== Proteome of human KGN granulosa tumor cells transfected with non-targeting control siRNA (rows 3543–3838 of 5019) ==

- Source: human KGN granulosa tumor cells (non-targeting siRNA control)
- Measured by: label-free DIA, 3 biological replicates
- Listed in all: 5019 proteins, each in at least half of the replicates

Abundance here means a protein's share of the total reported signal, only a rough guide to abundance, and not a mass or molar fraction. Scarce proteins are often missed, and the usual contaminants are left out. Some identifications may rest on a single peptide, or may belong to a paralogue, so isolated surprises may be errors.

- CDK9, Cyclin-dependent kinase 9 [13 ppm]
- LAS1L, Ribosomal biogenesis protein LAS1L [13 ppm]
- MBD3, Methyl-CpG-binding domain protein 3 [13 ppm]
- SRR, Serine racemase [13 ppm]
- MRPS2, Small ribosomal subunit protein uS2m [13 ppm]
- HACL1, 2-hydroxyacyl-CoA lyase 1 [13 ppm]
- NUP153, Nuclear pore complex protein Nup153 [13 ppm]
- NDUFB1, NADH dehydrogenase [ubiquinone] 1 beta subcomplex subunit 1 [13 ppm]
- FIP1L1, Pre-mRNA 3'-end-processing factor FIP1 [13 ppm]
- TRAF2, TNF receptor-associated factor 2 [13 ppm]
- BLOC1S2, Biogenesis of lysosome-related organelles complex 1 subunit 2 [13 ppm]
- C19orf53, Leydig cell tumor 10 kDa protein homolog [13 ppm]
- DISP3, Protein dispatched homolog 3 [13 ppm]
- FAM120C, Constitutive coactivator of PPAR-gamma-like protein 2 [13 ppm]
- ZC3HC1, Zinc finger C3HC-type protein 1 [13 ppm]
- DOK1, Docking protein 1 [12 ppm]
- GPR107, Protein GPR107 [12 ppm]
- IBA57, Iron-sulfur cluster assembly factor IBA57, mitochondrial [12 ppm]
- SRPK2, SRSF protein kinase 2 [12 ppm]
- TRIM26, Tripartite motif-containing protein 26 [12 ppm]
- UPF2, Regulator of nonsense transcripts 2 [12 ppm]
- ANLN, Anillin [12 ppm]
- BMP2K, BMP-2-inducible protein kinase [12 ppm]
- CDC42EP3, Cdc42 effector protein 3 [12 ppm]
- RNF40, E3 ubiquitin-protein ligase BRE1B [12 ppm]
- SMARCC1, SWI/SNF complex subunit SMARCC1 [12 ppm]
- COG3, Conserved oligomeric Golgi complex subunit 3 [12 ppm]
- VPS33B, Vacuolar protein sorting-associated protein 33B [12 ppm]
- NAA25, N-alpha-acetyltransferase 25, NatB auxiliary subunit [12 ppm]
- ASCC3, Activating signal cointegrator 1 complex subunit 3 [12 ppm]
- ETFDH, Electron transfer flavoprotein-ubiquinone oxidoreductase, mitochondrial [12 ppm]
- BRD4, Bromodomain-containing protein 4 [12 ppm]
- COL14A1, Collagen alpha-1(XIV) chain [12 ppm]
- CCDC25, Coiled-coil domain-containing protein 25 [12 ppm]
- SH3D19, SH3 domain-containing protein 19 [12 ppm]
- BCKDHA, 2-oxoisovalerate dehydrogenase subunit alpha, mitochondrial [12 ppm]
- TACC2, Transforming acidic coiled-coil-containing protein 2 [12 ppm]
- GNPAT, Dihydroxyacetone phosphate acyltransferase [12 ppm]
- NUP188, Nucleoporin NUP188 [12 ppm]
- KIAA1191, Putative monooxygenase p33MONOX [12 ppm]
- GTF2E1, General transcription factor IIE subunit 1 [12 ppm]
- RPRD1A, Regulation of nuclear pre-mRNA domain-containing protein 1A [12 ppm]
- TRIM3, Tripartite motif-containing protein 3 [12 ppm]
- ATE1, Arginyl-tRNA--protein transferase 1 [12 ppm, seen in 2 of 3]
- TMEM128, Transmembrane protein 128 [12 ppm]
- SLC49A4, Solute carrier family 49 member 4 [12 ppm]
- STK4, Serine/threonine-protein kinase 4 [12 ppm]
- COG4, Conserved oligomeric Golgi complex subunit 4 [12 ppm]
- CFDP1, Craniofacial development protein 1 [12 ppm]
- POGZ, Pogo transposable element with ZNF domain [12 ppm]
- TNFAIP2, Tumor necrosis factor alpha-induced protein 2 [12 ppm, seen in 2 of 3]
- EPN2, Epsin-2 [12 ppm]
- RTF2, Replication termination factor 2 [12 ppm]
- GGT7, Glutathione hydrolase 7 [12 ppm]
- MRPL55, Large ribosomal subunit protein mL55 [12 ppm]
- PIK3CA, Phosphatidylinositol 4,5-bisphosphate 3-kinase catalytic subunit alpha isoform [12 ppm]
- GTF2B, Transcription initiation factor IIB [12 ppm]
- IKBKB, Inhibitor of nuclear factor kappa-B kinase subunit beta [12 ppm]
- BCL10, B-cell lymphoma/leukemia 10 [12 ppm]
- PTPMT1, Phosphatidylglycerophosphatase and protein-tyrosine phosphatase 1 [12 ppm]
- UBE2O, (E3-independent) E2 ubiquitin-conjugating enzyme [12 ppm]
- UBQLN4, Ubiquilin-4 [12 ppm]
- ST3GAL4, CMP-N-acetylneuraminate-beta-galactosamide-alpha-2,3-sialyltransferase 4 [12 ppm]
- PGM2L1, Glucose 1,6-bisphosphate synthase [12 ppm]
- MRPS25, Small ribosomal subunit protein mS25 [12 ppm]
- NDUFA12, NADH dehydrogenase [ubiquinone] 1 alpha subcomplex subunit 12 [12 ppm]
- PDCD4, Programmed cell death protein 4 [12 ppm]
- CARMIL1, F-actin-uncapping protein LRRC16A [12 ppm]
- MRPL15, Large ribosomal subunit protein uL15m [12 ppm]
- PLEKHF2, Pleckstrin homology domain-containing family F member 2 [12 ppm]
- CHCHD4, Mitochondrial intermembrane space import and assembly protein 40 [12 ppm]
- SIPA1L1, Signal-induced proliferation-associated 1-like protein 1 [12 ppm]
- OCC1, Overexpressed in colon carcinoma 1 protein [12 ppm]
- ACBD6, Acyl-CoA-binding domain-containing protein 6 [12 ppm]
- RNASEL, 2-5A-dependent ribonuclease [12 ppm]
- NRBF2, Nuclear receptor-binding factor 2 [12 ppm]
- MKRN2, E3 ubiquitin-protein ligase makorin-2 [12 ppm]
- FBXL18, F-box/LRR-repeat protein 18 [12 ppm]
- DIAPH3, Protein diaphanous homolog 3 [12 ppm]
- PEX19, Peroxisomal biogenesis factor 19 [12 ppm]
- AMPH, Amphiphysin [12 ppm]
- PIP4P2, Type 2 phosphatidylinositol 4,5-bisphosphate 4-phosphatase [12 ppm]
- TOR3A, Torsin-3A [12 ppm]
- RBPMS, RNA-binding protein with multiple splicing [12 ppm]
- NME7, Nucleoside diphosphate kinase homolog 7 [12 ppm]
- LCLAT1, Lysocardiolipin acyltransferase 1 [12 ppm]
- SH3KBP1, SH3 domain-containing kinase-binding protein 1 [12 ppm]
- MMP2, 72 kDa type IV collagenase [12 ppm]
- SLC38A7, Sodium-coupled neutral amino acid transporter 7 [12 ppm]
- N4BP1, NEDD4-binding protein 1 [12 ppm]
- LCMT1, Leucine carboxyl methyltransferase 1 [12 ppm]
- TFCP2, Alpha-globin transcription factor CP2 [12 ppm]
- C19orf12, Protein C19orf12 [12 ppm]
- CDC73, Parafibromin [12 ppm]
- CCNY, Cyclin-Y [12 ppm]
- EIF2D, Eukaryotic translation initiation factor 2D [12 ppm]
- BORCS6, BLOC-1-related complex subunit 6 [12 ppm]
- RBM28, RNA-binding protein 28 [12 ppm]
- CSTF1, Cleavage stimulation factor subunit 1 [12 ppm]
- HAX1, HCLS1-associated protein X-1 [12 ppm]
- CPSF4, Cleavage and polyadenylation specificity factor subunit 4 [12 ppm]
- KDM3B, Lysine-specific demethylase 3B [12 ppm]
- DTNBP1, Dysbindin [12 ppm]
- ATRX, Transcriptional regulator ATRX [12 ppm]
- WDR5, WD repeat-containing protein 5 [12 ppm]
- CDYL, Chromodomain Y-like protein [12 ppm]
- SAMD4B, Protein Smaug homolog 2 [12 ppm]
- GON7, EKC/KEOPS complex subunit GON7 [12 ppm]
- ABCC3, ATP-binding cassette sub-family C member 3 [11 ppm]
- MRPS12, Small ribosomal subunit protein uS12m [11 ppm]
- SPRYD7, SPRY domain-containing protein 7 [11 ppm]
- AKT2, RAC-beta serine/threonine-protein kinase [11 ppm]
- PRXL2B, Prostamide/prostaglandin F synthase [11 ppm]
- WIPI1, WD repeat domain phosphoinositide-interacting protein 1 [11 ppm]
- EMC6, ER membrane protein complex subunit 6 [11 ppm, seen in 2 of 3]
- DDX60L, Probable ATP-dependent RNA helicase DDX60-like [11 ppm]
- SCO1, Protein SCO1 homolog, mitochondrial [11 ppm]
- GDAP1, Ganglioside-induced differentiation-associated protein 1 [11 ppm]
- SHPK, Sedoheptulokinase [11 ppm]
- C5orf22, UPF0489 protein C5orf22 [11 ppm]
- LRRC57, Leucine-rich repeat-containing protein 57 [11 ppm]
- VAMP4, Vesicle-associated membrane protein 4 [11 ppm]
- RRP9, U3 small nucleolar RNA-interacting protein 2 [11 ppm]
- ACOX3, Peroxisomal acyl-coenzyme A oxidase 3 [11 ppm]
- GOLPH3L, Golgi phosphoprotein 3-like [11 ppm]
- PPIL4, Peptidyl-prolyl cis-trans isomerase-like 4 [11 ppm]
- ACADSB, Short/branched chain specific acyl-CoA dehydrogenase, mitochondrial [11 ppm]
- SPTLC2, Serine palmitoyltransferase 2 [11 ppm]
- PLGRKT, Plasminogen receptor (KT) [11 ppm]
- SH2D4A, SH2 domain-containing protein 4A [11 ppm]
- NT5DC2, 5'-nucleotidase domain-containing protein 2 [11 ppm]
- HMGN3, High mobility group nucleosome-binding domain-containing protein 3 [11 ppm]
- BNIP3L, BCL2/adenovirus E1B 19 kDa protein-interacting protein 3-like [11 ppm]
- GYS1, Glycogen [starch] synthase, muscle [11 ppm]
- KIF23, Kinesin-like protein KIF23 [11 ppm]
- RBFOX2, RNA binding protein fox-1 homolog 2 [11 ppm]
- PNO1, RNA-binding protein PNO1 [11 ppm]
- PHF6, PHD finger protein 6 [11 ppm]
- PIK3R4, Phosphoinositide 3-kinase regulatory subunit 4 [11 ppm]
- PRRX1, Paired mesoderm homeobox protein 1 [11 ppm]
- ATG4B, Cysteine protease ATG4B [11 ppm]
- PTK2, Focal adhesion kinase 1 [11 ppm]
- POLR2A, DNA-directed RNA polymerase II subunit RPB1 [11 ppm]
- TMTC3, Protein O-mannosyl-transferase TMTC3 [11 ppm]
- IMPDH1, Inosine-5'-monophosphate dehydrogenase 1 [11 ppm]
- SSNA1, Microtubule nucleation factor SSNA1 [11 ppm]
- GRIPAP1, GRIP1-associated protein 1 [11 ppm]
- PDCD2, Programmed cell death protein 2 [11 ppm]
- EFNB1, Ephrin-B1 [11 ppm]
- C15orf40, UPF0235 protein C15orf40 [11 ppm, seen in 2 of 3]
- LYAR, Cell growth-regulating nucleolar protein [11 ppm]
- TANK, TRAF family member-associated NF-kappa-B activator [11 ppm]
- BET1L, BET1-like protein [11 ppm]
- CORO2B, Coronin-2B [11 ppm]
- UNC119B, Protein unc-119 homolog B [11 ppm]
- PLXNA1, Plexin-A1 [11 ppm]
- SPECC1, Cytospin-B [11 ppm]
- ARHGEF12, Rho guanine nucleotide exchange factor 12 [11 ppm]
- RNF170, E3 ubiquitin-protein ligase RNF170 [11 ppm, seen in 2 of 3]
- CPSF3, Cleavage and polyadenylation specificity factor subunit 3 [11 ppm]
- LGALS8, Galectin-8 [11 ppm]
- STARD3NL, STARD3 N-terminal-like protein [11 ppm]
- ZC3H18, Zinc finger CCCH domain-containing protein 18 [11 ppm]
- SYNE2, Nesprin-2 [11 ppm]
- VPS11, Vacuolar protein sorting-associated protein 11 homolog [11 ppm]
- INPPL1, Phosphatidylinositol 3,4,5-trisphosphate 5-phosphatase 2 [11 ppm]
- ATG5, Autophagy protein 5 [11 ppm]
- SLC36A1, Proton-coupled amino acid transporter 1 [11 ppm]
- ABAT, 4-aminobutyrate aminotransferase, mitochondrial [11 ppm]
- DOCK1, Dedicator of cytokinesis protein 1 [11 ppm]
- LRRC32, Transforming growth factor beta activator LRRC32 [11 ppm]
- SLC7A1, High affinity cationic amino acid transporter 1 [11 ppm]
- CALCOCO2, Calcium-binding and coiled-coil domain-containing protein 2 [11 ppm]
- TSC2, Tuberin [11 ppm]
- SUPT6H, Transcription elongation factor SPT6 [11 ppm]
- MRM3, rRNA methyltransferase 3, mitochondrial [11 ppm]
- WDR47, WD repeat-containing protein 47 [11 ppm]
- GMPR, GMP reductase 1 [11 ppm]
- SAFB2, Scaffold attachment factor B2 [11 ppm]
- OSBPL2, Oxysterol-binding protein-related protein 2 [11 ppm]
- GPAT4, Glycerol-3-phosphate acyltransferase 4 [11 ppm]
- TRMT10C, tRNA methyltransferase 10 homolog C [11 ppm]
- CRYBG1, Beta/gamma crystallin domain-containing protein 1 [11 ppm]
- WDR13, WD repeat-containing protein 13 [11 ppm]
- PCDH1, Protocadherin-1 [11 ppm]
- AHCTF1, Protein ELYS [11 ppm]
- UBE2S, Ubiquitin-conjugating enzyme E2 S [11 ppm]
- AARS2, Alanine--tRNA ligase, mitochondrial [11 ppm]
- TMED1, Transmembrane emp24 domain-containing protein 1 [11 ppm]
- UXT, Protein UXT [11 ppm]
- SENP3, Sentrin-specific protease 3 [11 ppm]
- SGCE, Epsilon-sarcoglycan [11 ppm]
- ANAPC16, Anaphase-promoting complex subunit 16 [11 ppm]
- EXD2, Exonuclease 3'-5' domain-containing protein 2 [11 ppm]
- USP4, Ubiquitin carboxyl-terminal hydrolase 4 [11 ppm]
- ITGA11, Integrin alpha-11 [11 ppm]
- RNF146, E3 ubiquitin-protein ligase RNF146 [11 ppm]
- TNC, Tenascin [11 ppm]
- BRI3BP, BRI3-binding protein [11 ppm]
- THOC5, THO complex subunit 5 [11 ppm]
- WDR82, WD repeat-containing protein 82 [10 ppm]
- STX16, Syntaxin-16 [10 ppm]
- MRPL10, Large ribosomal subunit protein uL10m [10 ppm]
- BIRC6, Dual E2 ubiquitin-conjugating enzyme/E3 ubiquitin-protein ligase BIRC6 [10 ppm]
- TRMT6, tRNA (adenine(58)-N(1))-methyltransferase non-catalytic subunit TRM6 [10 ppm]
- RAP2A, Ras-related protein Rap-2a [10 ppm]
- DNAJC2, DnaJ homolog subfamily C member 2 [10 ppm]
- ASH2L, Set1/Ash2 histone methyltransferase complex subunit ASH2 [10 ppm]
- LDAH, Lipid droplet-associated hydrolase [10 ppm]
- UEVLD, Ubiquitin-conjugating enzyme E2 variant 3 [10 ppm]
- HPS6, BLOC-2 complex member HPS6 [10 ppm]
- SLC16A7, Monocarboxylate transporter 2 [10 ppm]
- SMYD5, Protein-lysine N-trimethyltransferase SMYD5 [10 ppm]
- RAB4A, Ras-related protein Rab-4A [10 ppm]
- FNTB, Protein farnesyltransferase subunit beta [10 ppm]
- ZC3H4, Zinc finger CCCH domain-containing protein 4 [10 ppm]
- CDC26, Anaphase-promoting complex subunit CDC26 [10 ppm]
- STAG1, Cohesin subunit SA-1 [10 ppm]
- TEP1, Telomerase protein component 1 [10 ppm]
- MAP4K5, Mitogen-activated protein kinase kinase kinase kinase 5 [10 ppm]
- GTF3C4, General transcription factor 3C polypeptide 4 [10 ppm]
- HSP90AB4P, Putative heat shock protein HSP 90-beta 4 [10 ppm]
- SCLY, Selenocysteine lyase [10 ppm]
- TNS2, Tensin-2 [10 ppm]
- CHMP2A, Charged multivesicular body protein 2a [10 ppm]
- BMS1, Ribosome biogenesis protein BMS1 homolog [10 ppm]
- POMP, Proteasome maturation protein [10 ppm]
- METTL3, N(6)-adenosine-methyltransferase catalytic subunit METTL3 [10 ppm]
- ATP2B1, Plasma membrane calcium-transporting ATPase 1 [10 ppm]
- ATP6AP2, Renin receptor [10 ppm]
- STAR, Steroidogenic acute regulatory protein, mitochondrial [10 ppm, seen in 2 of 3]
- ECSIT, Evolutionarily conserved signaling intermediate in Toll pathway, mitochondrial [10 ppm]
- MED21, Mediator of RNA polymerase II transcription subunit 21 [10 ppm]
- ASCC1, Activating signal cointegrator 1 complex subunit 1 [10 ppm]
- FAM210A, Protein FAM210A [10 ppm]
- CDKN1A, Cyclin-dependent kinase inhibitor 1 [10 ppm]
- TERF2IP, Telomeric repeat-binding factor 2-interacting protein 1 [10 ppm]
- ELOVL5, Very long chain fatty acid elongase 5 [10 ppm, seen in 2 of 3]
- NBAS, NBAS subunit of NRZ tethering complex [10 ppm]
- TMEM259, Membralin [10 ppm]
- DAPK1, Death-associated protein kinase 1 [10 ppm]
- WTAP, Pre-mRNA-splicing regulator WTAP [10 ppm]
- OXSM, 3-oxoacyl-[acyl-carrier-protein] synthase, mitochondrial [10 ppm]
- KIFC1, Kinesin-like protein KIFC1 [10 ppm]
- ANO6, Anoctamin-6 [10 ppm]
- LRRC8A, Volume-regulated anion channel subunit LRRC8A [10 ppm]
- CDC23, Cell division cycle protein 23 homolog [10 ppm]
- CERCAM, Inactive glycosyltransferase 25 family member 3 [10 ppm]
- KIRREL1, Kin of IRRE-like protein 1 [10 ppm]
- IRAK1, Interleukin-1 receptor-associated kinase 1 [10 ppm]
- SLC15A4, Solute carrier family 15 member 4 [10 ppm]
- CCDC9, Coiled-coil domain-containing protein 9 [10 ppm]
- TMT1B, Thiol S-methyltransferase TMT1B [10 ppm]
- RFC1, Replication factor C subunit 1 [10 ppm]
- CUTC, Copper homeostasis protein cutC homolog [9.9 ppm]
- CACNA2D1, Voltage-dependent calcium channel subunit alpha-2/delta-1 [9.9 ppm]
- SCO2, Protein SCO2 homolog, mitochondrial [9.9 ppm]
- FUNDC2, FUN14 domain-containing protein 2 [9.9 ppm]
- LYRM4, LYR motif-containing protein 4 [9.9 ppm]
- MTRR, Methionine synthase reductase [9.9 ppm]
- RNF114, E3 ubiquitin-protein ligase RNF114 [9.9 ppm]
- SLC4A2, Anion exchange protein 2 [9.9 ppm]
- EXOSC3, Exosome complex component RRP40 [9.9 ppm]
- LPIN1, Phosphatidate phosphatase LPIN1 [9.9 ppm]
- DDHD1, Phospholipase DDHD1 [9.8 ppm]
- SUSD5, Sushi domain-containing protein 5 [9.8 ppm]
- THOC7, THO complex subunit 7 [9.8 ppm]
- LRRC8D, Volume-regulated anion channel subunit LRRC8D [9.8 ppm]
- CDC40, Pre-mRNA-processing factor 17 [9.8 ppm]
- NOTCH3, Neurogenic locus notch homolog protein 3 [9.8 ppm]
- MED15, Mediator of RNA polymerase II transcription subunit 15 [9.8 ppm]
- GPR108, Protein GPR108 [9.8 ppm]
- EIF1AD, Probable RNA-binding protein EIF1AD [9.8 ppm]
- MAN2C1, Alpha-mannosidase 2C1 [9.8 ppm]
- SLMAP, Sarcolemmal membrane-associated protein [9.8 ppm]
- ARMC1, Armadillo repeat-containing protein 1 [9.7 ppm, seen in 2 of 3]
- DHRS1, Dehydrogenase/reductase SDR family member 1 [9.7 ppm]
- GRK2, Beta-adrenergic receptor kinase 1 [9.7 ppm]
- SNX24, Sorting nexin-24 [9.7 ppm]
- CPS1, Carbamoyl-phosphate synthase [ammonia], mitochondrial [9.7 ppm]
- ACSF2, Medium-chain acyl-CoA ligase ACSF2, mitochondrial [9.7 ppm]
- MED23, Mediator of RNA polymerase II transcription subunit 23 [9.7 ppm]
- MIF4GD, MIF4G domain-containing protein [9.7 ppm]
- AKAP9, A-kinase anchor protein 9 [9.7 ppm]
- ERMP1, Endoplasmic reticulum metallopeptidase 1 [9.6 ppm]
- TRIM38, E3 ubiquitin-protein ligase TRIM38 [9.6 ppm]
- H3C15, Histone H3.2 [9.6 ppm]
- ACYP1, Acylphosphatase-1 [9.6 ppm]
- PSEN2, Presenilin-2 [9.6 ppm]
- THOC3, THO complex subunit 3 [9.6 ppm]
- RNF20, E3 ubiquitin-protein ligase BRE1A [9.6 ppm]
- TMEM41B, Transmembrane protein 41B [9.6 ppm]
- WFS1, Wolframin [9.6 ppm]
- RPLP1, Large ribosomal subunit protein P1 [9.6 ppm]
- RDH13, Retinol dehydrogenase 13 [9.5 ppm]
- ENPP1, Ectonucleotide pyrophosphatase/phosphodiesterase family member 1 [9.5 ppm]